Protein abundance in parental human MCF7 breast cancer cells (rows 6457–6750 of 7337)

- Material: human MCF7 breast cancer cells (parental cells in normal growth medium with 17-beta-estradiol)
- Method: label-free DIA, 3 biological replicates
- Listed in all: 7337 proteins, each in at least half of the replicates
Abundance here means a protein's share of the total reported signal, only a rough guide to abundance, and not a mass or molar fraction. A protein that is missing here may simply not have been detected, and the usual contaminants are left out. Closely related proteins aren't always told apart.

6457. Histone acetyltransferase KAT6A (KAT6A) [Q92794] — 3.3 ppm
6458. Acyl-CoA:lysophosphatidylglycerol acyltransferase 1 (LPGAT1) [Q92604] — 3.3 ppm
6459. Tumor necrosis factor receptor superfamily member 10B (TNFRSF10B) [O14763] — 3.3 ppm
6460. F-box/WD repeat-containing protein 2 (FBXW2) [Q9UKT8] — 3.3 ppm
6461. Zinc finger protein 62 homolog (ZFP62) [Q8NB50] — 3.3 ppm
6462. Kelch domain-containing protein 3 (KLHDC3) [Q9BQ90] — 3.2 ppm
6463. RB1-inducible coiled-coil protein 1 (RB1CC1) [Q8TDY2] — 3.2 ppm
6464. Protein tweety homolog 3 (TTYH3) [Q9C0H2] — 3.2 ppm
6465. Serine/threonine-protein kinase PAK 1 (PAK1) [Q13153] — 3.2 ppm
6466. Syndecan-1 (SDC1) [P18827] — 3.2 ppm
6467. Transmembrane protein 59 (TMEM59) [Q9BXS4] — 3.2 ppm
6468. Monocarboxylate transporter 4 (SLC16A3) [O15427] — 3.2 ppm
6469. Zinc finger and BTB domain-containing protein 14 (ZBTB14) [O43829] — 3.2 ppm
6470. PHD finger protein 19 (PHF19) [Q5T6S3] — 3.2 ppm
6471. GATA zinc finger domain-containing protein 1 (GATAD1) [Q8WUU5] — 3.2 ppm
6472. BRD4-interacting chromatin-remodeling complex-associated protein (BICRA) [Q9NZM4] — 3.2 ppm
6473. Mediator of RNA polymerase II transcription subunit 7 (MED7) [O43513] — 3.2 ppm
6474. Nuclear factor of activated T-cells, cytoplasmic 2 (NFATC2) [Q13469] — 3.2 ppm
6475. Calcium-responsive transactivator (SS18L1) [O75177] — 3.2 ppm
6476. Platelet-activating factor acetylhydrolase 2, cytoplasmic (PAFAH2) [Q99487] — 3.2 ppm
6477. Angiomotin-like protein 2 (AMOTL2) [Q9Y2J4] — 3.2 ppm
6478. Protein FAM185A (FAM185A) [Q8N0U4] — 3.2 ppm
6479. ATP-binding cassette sub-family C member 4 (ABCC4) [O15439] — 3.2 ppm
6480. E3 ubiquitin ligase RNF121 (RNF121) [Q9H920] — 3.2 ppm
6481. Dual specificity protein kinase CLK4 (CLK4) [Q9HAZ1] — 3.2 ppm
6482. F-BAR and double SH3 domains protein 1 (FCHSD1) [Q86WN1] — 3.2 ppm
6483. Di-N-acetylchitobiase (CTBS) [Q01459] — 3.2 ppm
6484. Patatin-like phospholipase domain-containing protein 2 (PNPLA2) [Q96AD5] — 3.2 ppm
6485. Optineurin (OPTN) [Q96CV9] — 3.2 ppm
6486. KN motif and ankyrin repeat domain-containing protein 2 (KANK2) [Q63ZY3] — 3.2 ppm
6487. Sorting nexin-32 (SNX32) [Q86XE0] — 3.2 ppm, seen in 2 of 3
6488. Probable E3 ubiquitin-protein ligase DTX3 (DTX3) [Q8N9I9] — 3.2 ppm
6489. Mis18-binding protein 1 (MIS18BP1) [Q6P0N0] — 3.2 ppm
6490. Arylsulfatase B (ARSB) [P15848] — 3.2 ppm
6491. Tetratricopeptide repeat protein 12 (TTC12) [Q9H892] — 3.2 ppm
6492. Serine/threonine-protein kinase haspin (HASPIN) [Q8TF76] — 3.1 ppm
6493. Engulfment and cell motility protein 2 (ELMO2) [Q96JJ3] — 3.1 ppm
6494. Collagen alpha-1(XVIII) chain (COL18A1) [P39060] — 3.1 ppm
6495. Retinoic acid-induced protein 3 (GPRC5A) [Q8NFJ5] — 3.1 ppm
6496. BUD13 homolog (BUD13) [Q9BRD0] — 3.1 ppm
6497. AP-5 complex subunit beta-1 (AP5B1) [Q2VPB7] — 3.1 ppm
6498. DENN domain-containing protein 11 (DENND11) [A4D1U4] — 3.1 ppm
6499. WD repeat-containing protein 35 (WDR35) [Q9P2L0] — 3.1 ppm
6500. Transmembrane protein 41A (TMEM41A) [Q96HV5] — 3.1 ppm
6501. DNA fragmentation factor subunit beta (DFFB) [O76075] — 3.1 ppm
6502. Acyl-CoA dehydrogenase family member 11 (ACAD11) [Q709F0] — 3.1 ppm, seen in 2 of 3
6503. Transcription factor E2F6 (E2F6) [O75461] — 3.1 ppm
6504. Estrogen receptor (ESR1) [P03372] — 3.1 ppm
6505. RecQ-mediated genome instability protein 1 (RMI1) [Q9H9A7] — 3.1 ppm
6506. Cytochrome c oxidase assembly factor 5 (COA5) [Q86WW8] — 3.1 ppm
6507. Kelch-like protein 25 (KLHL25) [Q9H0H3] — 3.1 ppm
6508. Pleckstrin homology-like domain family B member 3 (PHLDB3) [Q6NSJ2] — 3.1 ppm
6509. Glypican-4 (GPC4) [O75487] — 3.1 ppm
6510. NEDD4-binding protein 2 (N4BP2) [Q86UW6] — 3.1 ppm
6511. Signal-induced proliferation-associated 1-like protein 3 (SIPA1L3) [O60292] — 3.1 ppm
6512. Metal regulatory transcription factor 1 (MTF1) [Q14872] — 3.1 ppm
6513. Kinesin-like protein KIF16B (KIF16B) [Q96L93] — 3.1 ppm
6514. Protein ITPRID2 (ITPRID2) [P28290] — 3.1 ppm
6515. PABIR family member 2 (PABIR2) [Q7Z309] — 3 ppm
6516. Fanconi anemia core complex-associated protein 100 (FAAP100) [Q0VG06] — 3 ppm
6517. Tetratricopeptide repeat protein 13 (TTC13) [Q8NBP0] — 3 ppm
6518. Antiviral innate immune response effector IFIT1 (IFIT1) [P09914] — 3 ppm
6519. Transcription factor SOX-13 (SOX13) [Q9UN79] — 3 ppm
6520. Rho GTPase-activating protein 39 (ARHGAP39) [Q9C0H5] — 3 ppm
6521. Zinc finger protein 195 (ZNF195) [O14628] — 3 ppm
6522. Laminin subunit gamma-1 (LAMC1) [P11047] — 3 ppm
6523. Pantothenate kinase 3 (PANK3) [Q9H999] — 3 ppm
6524. Transcriptional regulator Kaiso (ZBTB33) [Q86T24] — 3 ppm
6525. CDGSH iron-sulfur domain-containing protein 3, mitochondrial (CISD3) [P0C7P0] — 3 ppm
6526. AarF domain-containing protein kinase 1 (ADCK1) [Q86TW2] — 3 ppm
6527. U2 small nuclear ribonucleoprotein auxiliary factor 35 kDa subunit-related protein 1 (ZRSR2P1/ZRSR2) [Q15695] — 3 ppm
6528. Histone H3-like centromeric protein A (CENPA) [P49450] — 3 ppm
6529. Nuclear factor 1 A-type (NFIA) [Q12857] — 3 ppm
6530. Solute carrier family 38 member 10 (SLC38A10) [Q9HBR0] — 3 ppm
6531. Little elongation complex subunit 2 (ICE2) [Q659A1] — 3 ppm
6532. Ras-related protein Rab-19 (RAB19) [A4D1S5] — 3 ppm
6533. Tetratricopeptide repeat protein 9A (TTC9) [Q92623] — 3 ppm
6534. Vasculin (GPBP1) [Q86WP2] — 3 ppm
6535. ATP-dependent DNA helicase DDX11 (DDX11) [Q96FC9] — 3 ppm
6536. Zinc finger protein 644 (ZNF644) [Q9H582] — 3 ppm
6537. Zinc finger protein 770 (ZNF770) [Q6IQ21] — 3 ppm
6538. Zinc finger protein 672 (ZNF672) [Q499Z4] — 3 ppm
6539. Clusterin (CLU) [P10909] — 3 ppm
6540. Bromodomain and PHD finger-containing protein 3 (BRPF3) [Q9ULD4] — 3 ppm
6541. RNA-binding protein with multiple splicing (RBPMS) [Q93062] — 3 ppm
6542. High mobility group nucleosome-binding domain-containing protein 5 (HMGN5) [P82970] — 3 ppm
6543. Membrane-bound transcription factor site-2 protease (MBTPS2) [O43462] — 3 ppm
6544. PDZ domain-containing protein 8 (PDZD8) [Q8NEN9] — 3 ppm
6545. GA-binding protein subunit beta-1 (GABPB1) [Q06547] — 3 ppm
6546. Mitochondrial ubiquitin ligase activator of NFKB 1 (MUL1) [Q969V5] — 3 ppm
6547. Tetranectin (CLEC3B) [P05452] — 3 ppm
6548. Cyclic GMP-AMP phosphodiesterase SMPDL3A (SMPDL3A) [Q92484] — 2.9 ppm
6549. Oxysterol-binding protein-related protein 6 (OSBPL6) [Q9BZF3] — 2.9 ppm
6550. Liprin-beta-2 (PPFIBP2) [Q8ND30] — 2.9 ppm
6551. Adenomatous polyposis coli protein (APC) [P25054] — 2.9 ppm
6552. Threonine aspartase 1 (TASP1) [Q9H6P5] — 2.9 ppm
6553. Chromodomain-helicase-DNA-binding protein 9 (CHD9) [Q3L8U1] — 2.9 ppm
6554. tRNA-specific adenosine deaminase 2 (ADAT2) [Q7Z6V5] — 2.9 ppm
6555. Chondroitin sulfate glucuronyltransferase (CHPF2) [Q9P2E5] — 2.9 ppm
6556. Cilia- and flagella-associated protein 418 (CFAP418) [Q96NL8] — 2.9 ppm
6557. E3 SUMO-protein ligase PIAS2 (PIAS2) [O75928] — 2.9 ppm
6558. Transcriptional repressor NF-X1 (NFX1) [Q12986] — 2.9 ppm
6559. Mitochondrial 10-formyltetrahydrofolate dehydrogenase (ALDH1L2) [Q3SY69] — 2.9 ppm
6560. Zinc finger protein 276 (ZNF276) [Q8N554] — 2.9 ppm
6561. Solute carrier family 25 member 44 (SLC25A44) [Q96H78] — 2.9 ppm
6562. Serine/threonine-protein kinase BRSK2 (BRSK2) [Q8IWQ3] — 2.9 ppm
6563. Four and a half LIM domains protein 2 (FHL2) [Q14192] — 2.9 ppm
6564. Zinc finger protein 654 (ZNF654) [Q8IZM8] — 2.9 ppm
6565. TATA box-binding protein-associated factor RNA polymerase I subunit C (TAF1C) [Q15572] — 2.9 ppm
6566. BET1-like protein (BET1L) [Q9NYM9] — 2.9 ppm
6567. Intraflagellar transport protein 122 homolog (IFT122) [Q9HBG6] — 2.9 ppm
6568. Neural cell adhesion molecule L1 (L1CAM) [P32004] — 2.9 ppm
6569. Small integral membrane protein 12 (SMIM12) [Q96EX1] — 2.9 ppm
6570. Intraflagellar transport protein 81 homolog (IFT81) [Q8WYA0] — 2.9 ppm
6571. Iroquois-class homeodomain protein IRX-2 (IRX2) [Q9BZI1] — 2.9 ppm
6572. Transcription initiation factor TFIID subunit 13 (TAF13) [Q15543] — 2.9 ppm
6573. Sodium-dependent phosphate transporter 2 (SLC20A2) [Q08357] — 2.9 ppm
6574. Consortin (CNST) [Q6PJW8] — 2.9 ppm
6575. Armadillo repeat-containing protein 7 (ARMC7) [Q9H6L4] — 2.9 ppm
6576. Dynein light chain Tctex-type protein 2B (DYNLT2B) [Q8WW35] — 2.9 ppm
6577. NAD-dependent protein deacetylase sirtuin-7 (SIRT7) [Q9NRC8] — 2.9 ppm, seen in 2 of 3
6578. Nuclear factor of activated T-cells 5 (NFAT5) [O94916] — 2.9 ppm
6579. Transcription cofactor vestigial-like protein 4 (VGLL4) [Q14135] — 2.9 ppm
6580. 8-oxo-dGDP phosphatase NUDT18 (NUDT18) [Q6ZVK8] — 2.9 ppm
6581. Inositol hexakisphosphate and diphosphoinositol-pentakisphosphate kinase 1 (PPIP5K1) [Q6PFW1] — 2.9 ppm
6582. Cytoskeleton-associated protein 2-like (CKAP2L) [Q8IYA6] — 2.8 ppm
6583. Inositol polyphosphate 1-phosphatase (INPP1) [P49441] — 2.8 ppm
6584. Sorting nexin-16 (SNX16) [P57768] — 2.8 ppm
6585. Pleckstrin homology-like domain family A member 3 (PHLDA3) [Q9Y5J5] — 2.8 ppm
6586. Intraflagellar transport protein 46 homolog (IFT46) [Q9NQC8] — 2.8 ppm
6587. Cyclin-dependent kinase inhibitor 3 (CDKN3) [Q16667] — 2.8 ppm
6588. DDB1- and CUL4-associated factor 4 (DCAF4) [Q8WV16] — 2.8 ppm
6589. R3H and coiled-coil domain-containing protein 1 (R3HCC1) [Q9Y3T6] — 2.8 ppm
6590. Claspin (CLSPN) [Q9HAW4] — 2.8 ppm
6591. Histone-lysine N-methyltransferase ASH1L (ASH1L) [Q9NR48] — 2.8 ppm
6592. Melanoma-associated antigen D4 (MAGED4) [Q96JG8] — 2.8 ppm
6593. Serine protease FAM111A (FAM111A) [Q96PZ2] — 2.8 ppm
6594. Adenosine deaminase (ADA) [P00813] — 2.8 ppm
6595. EGF-containing fibulin-like extracellular matrix protein 1 (EFEMP1) [Q12805] — 2.8 ppm
6596. Inactive glycosyltransferase 25 family member 3 (CERCAM) [Q5T4B2] — 2.8 ppm
6597. Radical S-adenosyl methionine domain-containing protein 1, mitochondrial (RSAD1) [Q9HA92] — 2.8 ppm
6598. G patch domain-containing protein 11 (GPATCH11) [Q8N954] — 2.8 ppm
6599. mRNA-decapping enzyme 1B (DCP1B) [Q8IZD4] — 2.8 ppm
6600. Copine-2 (CPNE2) [Q96FN4] — 2.8 ppm
6601. Latent-transforming growth factor beta-binding protein 1 (LTBP1) [Q14766] — 2.8 ppm
6602. Ras-specific guanine nucleotide-releasing factor RalGPS2 (RALGPS2) [Q86X27] — 2.8 ppm
6603. Sodium channel modifier 1 (SCNM1) [Q9BWG6] — 2.8 ppm
6604. Tropomodulin-2 (TMOD2) [Q9NZR1] — 2.8 ppm, seen in 2 of 3
6605. Protein CEBPZOS (CEBPZOS) [A8MTT3] — 2.8 ppm
6606. Serpin B8 (SERPINB8) [P50452] — 2.8 ppm
6607. ATP-binding cassette sub-family G member 1 (ABCG1) [P45844] — 2.8 ppm, seen in 2 of 3
6608. Methylmalonic aciduria type A protein, mitochondrial (MMAA) [Q8IVH4] — 2.8 ppm
6609. Zinc finger FYVE domain-containing protein 26 (ZFYVE26) [Q68DK2] — 2.7 ppm
6610. Coiled-coil domain-containing protein 126 (CCDC126) [Q96EE4] — 2.7 ppm
6611. Uncharacterized protein KIAA0513 (KIAA0513) [O60268] — 2.7 ppm
6612. Chondroitin sulfate synthase 2 (CHPF) [Q8IZ52] — 2.7 ppm
6613. E3 ubiquitin-protein ligase SMURF2 (SMURF2) [Q9HAU4] — 2.7 ppm
6614. Centromere protein T (CENPT) [Q96BT3] — 2.7 ppm
6615. Integrin beta-1-binding protein 1 (ITGB1BP1) [O14713] — 2.7 ppm
6616. Tuftelin (TUFT1) [Q9NNX1] — 2.7 ppm
6617. Mitogen-activated protein kinase kinase kinase 11 (MAP3K11) [Q16584] — 2.7 ppm
6618. Serine/threonine-protein phosphatase 2A regulatory subunit B'' subunit alpha (PPP2R3A) [Q06190] — 2.7 ppm
6619. Zinc finger protein 1 homolog (ZFP1) [Q6P2D0] — 2.7 ppm
6620. Zinc finger protein 385A (ZNF385A) [Q96PM9] — 2.7 ppm
6621. Charged multivesicular body protein 4c (CHMP4C) [Q96CF2] — 2.7 ppm
6622. E3 ubiquitin-protein ligase makorin-1 (MKRN1) [Q9UHC7] — 2.7 ppm
6623. Zinc finger protein 331 (ZNF331) [Q9NQX6] — 2.7 ppm
6624. Nuclear speckle splicing regulatory protein 1 (NSRP1) [Q9H0G5] — 2.7 ppm
6625. Glucocorticoid-induced transcript 1 protein (GLCCI1) [Q86VQ1] — 2.7 ppm
6626. Protein FAM221A (FAM221A) [A4D161] — 2.7 ppm
6627. Glucose-induced degradation protein 4 homolog (GID4) [Q8IVV7] — 2.7 ppm
6628. Protein Dok-7 (DOK7) [Q18PE1] — 2.7 ppm
6629. E3 ubiquitin-protein ligase TRIM41 (TRIM41) [Q8WV44] — 2.7 ppm
6630. tRNA (uracil-5-)-methyltransferase homolog B (TRMT2B) [Q96GJ1] — 2.7 ppm
6631. Centrin-3 (CETN3) [O15182] — 2.7 ppm
6632. SH3 domain-containing kinase-binding protein 1 (SH3KBP1) [Q96B97] — 2.7 ppm
6633. Guanine nucleotide-binding protein subunit alpha-12 (GNA12) [Q03113] — 2.7 ppm
6634. Interferon-stimulated gene 20 kDa protein (ISG20) [Q96AZ6] — 2.7 ppm
6635. Proteasome subunit beta type-10 (PSMB10) [P40306] — 2.7 ppm
6636. Intraflagellar transport protein 43 homolog (IFT43) [Q96FT9] — 2.7 ppm
6637. N-sulphoglucosamine sulphohydrolase (SGSH) [P51688] — 2.7 ppm
6638. Alpha-L-iduronidase (IDUA) [P35475] — 2.7 ppm
6639. Protein angel homolog 1 (ANGEL1) [Q9UNK9] — 2.6 ppm
6640. ATP-binding cassette sub-family C member 3 (ABCC3) [O15438] — 2.6 ppm
6641. Stanniocalcin-2 (STC2) [O76061] — 2.6 ppm
6642. NEDD4-like E3 ubiquitin-protein ligase WWP1 (WWP1) [Q9H0M0] — 2.6 ppm
6643. Glycerol kinase (GK) [P32189] — 2.6 ppm
6644. Kinesin-like protein KIF13B (KIF13B) [Q9NQT8] — 2.6 ppm
6645. Insulin-like growth factor-binding protein 4 (IGFBP4) [P22692] — 2.6 ppm
6646. Prickle planar cell polarity protein 3 (PRICKLE3) [O43900] — 2.6 ppm
6647. Patatin-like phospholipase domain-containing protein 4 (PNPLA4) [P41247] — 2.6 ppm
6648. Cullin-9 (CUL9) [Q8IWT3] — 2.6 ppm
6649. Centromere protein P (CENPP) [Q6IPU0] — 2.6 ppm
6650. Serine/threonine-protein kinase SIK3 (SIK3) [Q9Y2K2] — 2.6 ppm
6651. Transcriptional enhancer factor TEF-3 (TEAD4) [Q15561] — 2.6 ppm
6652. Steroid hormone receptor ERR1 (ESRRA) [P11474] — 2.6 ppm
6653. Protein phosphatase PTC7 homolog (PPTC7) [Q8NI37] — 2.6 ppm
6654. Maestro heat-like repeat-containing protein family member 6 (MROH6) [A6NGR9] — 2.6 ppm
6655. Zinc finger and BTB domain-containing protein 9 (ZBTB9) [Q96C00] — 2.6 ppm
6656. Snurportin-1 (SNUPN) [O95149] — 2.6 ppm
6657. ER lumen protein-retaining receptor 1 (KDELR1) [P24390] — 2.6 ppm, seen in 2 of 3
6658. Signal-induced proliferation-associated 1-like protein 2 (SIPA1L2) [Q9P2F8] — 2.6 ppm
6659. Transmembrane anterior posterior transformation protein 1 homolog (TAPT1) [Q6NXT6] — 2.6 ppm
6660. Protein-lysine N-methyltransferase SMYD4 (SMYD4) [Q8IYR2] — 2.6 ppm
6661. Zinc finger protein OZF (ZNF146) [Q15072] — 2.6 ppm
6662. TM2 domain-containing protein 3 (TM2D3) [Q9BRN9] — 2.6 ppm
6663. Pantothenate kinase 1 (PANK1) [Q8TE04] — 2.6 ppm
6664. Retrotransposon Gag-like protein 8B (RTL8B) [Q17RB0] — 2.6 ppm
6665. RNA-binding protein MEX3B (MEX3B) [Q6ZN04] — 2.6 ppm
6666. Plexin-A3 (PLXNA3) [P51805] — 2.6 ppm
6667. O-phosphoseryl-tRNA(Sec) selenium transferase (SEPSECS) [Q9HD40] — 2.6 ppm
6668. Cyclin-dependent kinase inhibitor 1 (CDKN1A) [P38936] — 2.5 ppm
6669. Protein-tyrosine kinase 6 (PTK6) [Q13882] — 2.5 ppm
6670. Kelch-like protein 12 (KLHL12) [Q53G59] — 2.5 ppm
6671. Glycoprotein endo-alpha-1,2-mannosidase (MANEA) [Q5SRI9] — 2.5 ppm
6672. Y+L amino acid transporter 2 (SLC7A6) [Q92536] — 2.5 ppm
6673. Solute carrier family 35 member F2 (SLC35F2) [Q8IXU6] — 2.5 ppm
6674. Protein KHNYN (KHNYN) [O15037] — 2.5 ppm
6675. Small integral membrane protein 10-like protein 1 (SMIM10L1) [P0DMW3] — 2.5 ppm
6676. Cytochrome c oxidase subunit 3 (MT-CO3) [P00414] — 2.5 ppm
6677. Ferry endosomal RAB5 effector complex subunit 3 (FERRY3) [Q9NQ89] — 2.5 ppm
6678. RING1 and YY1-binding protein (RYBP) [Q8N488] — 2.5 ppm
6679. FIGNL1-interacting regulator of recombination and mitosis (FIRRM) [Q9NSG2] — 2.5 ppm
6680. Golgi reassembly-stacking protein 1 (GORASP1) [Q9BQQ3] — 2.5 ppm, seen in 2 of 3
6681. Ubinuclein-2 (UBN2) [Q6ZU65] — 2.5 ppm
6682. DNA dC->dU-editing enzyme APOBEC-3B (APOBEC3B) [Q9UH17] — 2.5 ppm
6683. Ribitol-5-phosphate xylosyltransferase 1 (RXYLT1) [Q9Y2B1] — 2.5 ppm
6684. Alpha/beta hydrolase domain-containing protein 17C (ABHD17C) [Q6PCB6] — 2.5 ppm, seen in 2 of 3
6685. Protein SREK1IP1 (SREK1IP1) [Q8N9Q2] — 2.5 ppm
6686. Histone H3.3 (H3-3A) [P84243] — 2.5 ppm
6687. Megakaryocyte-associated tyrosine-protein kinase (MATK) [P42679] — 2.5 ppm
6688. DIS3-like exonuclease 1 (DIS3L) [Q8TF46] — 2.5 ppm
6689. Mannosyl-oligosaccharide 1,2-alpha-mannosidase IA (MAN1A1) [P33908] — 2.5 ppm
6690. Transcription initiation protein SPT3 homolog (SUPT3H) [O75486] — 2.5 ppm
6691. Reticulophagy regulator 2 (RETREG2) [Q8NC44] — 2.5 ppm
6692. Fos-related antigen 2 (FOSL2) [P15408] — 2.4 ppm
6693. Ectonucleotide pyrophosphatase/phosphodiesterase family member 1 (ENPP1) [P22413] — 2.4 ppm
6694. FAD-dependent oxidoreductase domain-containing protein 2 (FOXRED2) [Q8IWF2] — 2.4 ppm
6695. Calcium-transporting ATPase type 2C member 2 (ATP2C2) [O75185] — 2.4 ppm
6696. Anoctamin-6 (ANO6) [Q4KMQ2] — 2.4 ppm
6697. TLE family member 5 (TLE5) [Q08117] — 2.4 ppm
6698. TRAF family member-associated NF-kappa-B activator (TANK) [Q92844] — 2.4 ppm
6699. Serine/threonine-protein kinase Nek6 (NEK6) [Q9HC98] — 2.4 ppm
6700. Arginine-glutamic acid dipeptide repeats protein (RERE) [Q9P2R6] — 2.4 ppm
6701. Interferon-induced protein with tetratricopeptide repeats 3 (IFIT3) [O14879] — 2.4 ppm, seen in 2 of 3
6702. Inhibitor of growth protein 4 (ING4) [Q9UNL4] — 2.4 ppm
6703. Unconventional myosin-IXa (MYO9A) [B2RTY4] — 2.4 ppm
6704. Monoglyceride lipase (MGLL) [Q99685] — 2.4 ppm
6705. Intermembrane lipid transfer protein VPS13B (VPS13B) [Q7Z7G8] — 2.4 ppm
6706. DNA repair protein complementing XP-A cells (XPA) [P23025] — 2.4 ppm
6707. ETS-related transcription factor Elf-2 (ELF2) [Q15723] — 2.4 ppm
6708. Casein kinase I isoform gamma-3 (CSNK1G3) [Q9Y6M4] — 2.4 ppm
6709. Transcription factor SPT20 homolog (SUPT20H) [Q8NEM7] — 2.4 ppm
6710. Connector enhancer of kinase suppressor of ras 1 (CNKSR1) [Q969H4] — 2.4 ppm
6711. Kinesin heavy chain isoform 5C (KIF5C) [O60282] — 2.4 ppm
6712. Kinesin-like protein KIF13A (KIF13A) [Q9H1H9] — 2.4 ppm
6713. SID1 transmembrane family member 2 (SIDT2) [Q8NBJ9] — 2.4 ppm
6714. HLA class I histocompatibility antigen, alpha chain E (HLA-E) [P13747] — 2.4 ppm
6715. Tyrosine-protein kinase transmembrane receptor ROR2 (ROR2) [Q01974] — 2.4 ppm
6716. Inositol-trisphosphate 3-kinase A (ITPKA) [P23677] — 2.4 ppm
6717. E3 ubiquitin-protein ligase CHFR (CHFR) [Q96EP1] — 2.4 ppm
6718. BRCA1-A complex subunit Abraxas 1 (ABRAXAS1) [Q6UWZ7] — 2.3 ppm
6719. ATPase PAAT (PAAT) [Q9H8K7] — 2.3 ppm
6720. Fatty acid desaturase 3 (FADS3) [Q9Y5Q0] — 2.3 ppm
6721. Protein OSCP1 (OSCP1) [Q8WVF1] — 2.3 ppm
6722. Putative RNA polymerase II subunit B1 CTD phosphatase RPAP2 (RPAP2) [Q8IXW5] — 2.3 ppm
6723. Synaptosomal-associated protein 47 (SNAP47) [Q5SQN1] — 2.3 ppm
6724. Pleckstrin homology domain-containing family M member 2 (PLEKHM2) [Q8IWE5] — 2.3 ppm
6725. Beclin 1-associated autophagy-related key regulator (ATG14) [Q6ZNE5] — 2.3 ppm
6726. Armadillo repeat-containing X-linked protein 1 (ARMCX1) [Q9P291] — 2.3 ppm
6727. FYVE, RhoGEF and PH domain-containing protein 4 (FGD4) [Q96M96] — 2.3 ppm
6728. ADP-ribosylation factor-like protein 5B (ARL5B) [Q96KC2] — 2.3 ppm
6729. Transcription factor Gibbin (AHDC1) [Q5TGY3] — 2.3 ppm
6730. Sentrin-specific protease 7 (SENP7) [Q9BQF6] — 2.3 ppm
6731. Cyclin-T2 (CCNT2) [O60583] — 2.3 ppm
6732. Ankyrin repeat and SOCS box protein 3 (ASB3) [Q9Y575] — 2.3 ppm
6733. SRC kinase signaling inhibitor 1 (SRCIN1) [Q9C0H9] — 2.3 ppm
6734. PTB domain-containing engulfment adapter protein 1 (GULP1) [Q9UBP9] — 2.3 ppm
6735. Cysteine protease ATG4C (ATG4C) [Q96DT6] — 2.3 ppm
6736. FAST kinase domain-containing protein 3, mitochondrial (FASTKD3) [Q14CZ7] — 2.3 ppm
6737. Hydroxyacylglutathione hydrolase-like protein (HAGHL) [Q6PII5] — 2.3 ppm
6738. Methylglutaconyl-CoA hydratase, mitochondrial (AUH) [Q13825] — 2.3 ppm
6739. Folliculin-interacting protein 1 (FNIP1) [Q8TF40] — 2.3 ppm
6740. Thioredoxin domain-containing protein 16 (TXNDC16) [Q9P2K2] — 2.3 ppm, seen in 2 of 3
6741. Asparagine synthetase domain-containing protein 1 (ASNSD1) [Q9NWL6] — 2.3 ppm
6742. Coiled-coil domain-containing protein 120 (CCDC120) [Q96HB5] — 2.3 ppm
6743. Alpha-ketoglutarate-dependent dioxygenase alkB homolog 7, mitochondrial (ALKBH7) [Q9BT30] — 2.3 ppm
6744. POC1 centriolar protein homolog A (POC1A) [Q8NBT0] — 2.3 ppm
6745. Protein phosphatase 1L (PPM1L) [Q5SGD2] — 2.3 ppm
6746. G protein pathway suppressor 2 (GPS2) [Q13227] — 2.3 ppm
6747. Shugoshin 1 (SGO1) [Q5FBB7] — 2.3 ppm
6748. tRNA wybutosine-synthesizing protein 2 homolog (TRMT12) [Q53H54] — 2.3 ppm
6749. Protein NDRG2 (NDRG2) [Q9UN36] — 2.3 ppm
6750. Zinc finger and BTB domain-containing protein 40 (ZBTB40) [Q9NUA8] — 2.3 ppm